Title: Phosducin-like protein 2 (PhLP2), Drosophila melanogaster

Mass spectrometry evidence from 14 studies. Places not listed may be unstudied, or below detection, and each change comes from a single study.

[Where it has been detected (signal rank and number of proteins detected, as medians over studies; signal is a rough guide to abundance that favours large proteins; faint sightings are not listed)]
  prepupa	rank 1300 of 6900 (1 study)
  preblastoderm embryo extract	rank 800 of 2500 (1 study)
  larva	rank 1200 of 5100 (2 studies, 380 to 2100)
  S2 cells	rank 760 of 1400 (1 study)
  testis	rank 1600 of 5700 (1 study)
  S2R+ cells	rank 1500 of 4200 (1 study)
  S2 cells (Drosophila melanogaster with Cricket paralysis virus)	rank 830 of 1400 (1 study)
  embryo	rank 950 of 1600 (1 study)
  flight muscle	rank 1500 of 2200 (1 study)
  whole body	rank 2400 of 4900 (2 studies, 1300 to 3400)
  head	rank 3400 of 5800 (2 studies, 3300 to 3400)

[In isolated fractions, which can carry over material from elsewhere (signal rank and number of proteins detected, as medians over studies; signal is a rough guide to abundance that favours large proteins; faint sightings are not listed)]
  ovarian somatic cells, chromatin	rank 85 of 690 (1 study)
  L2-4 cells, cytoplasm	rank 660 of 3300 (1 study)

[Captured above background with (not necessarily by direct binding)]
  cytosolic V5-TurboID vs lacZ without TurboID — NeutrAvidin pull-downs of biotinylated proteins from fat body of Drosophila melanogaster larvae 6 h after wing imaginal disc ablation — 22x (n=3)
  cytosolic V5-TurboID vs lacZ without TurboID — NeutrAvidin pull-downs of biotinylated proteins from fat body of Drosophila melanogaster larvae 0 h after wing imaginal disc ablation — 15x (n=3)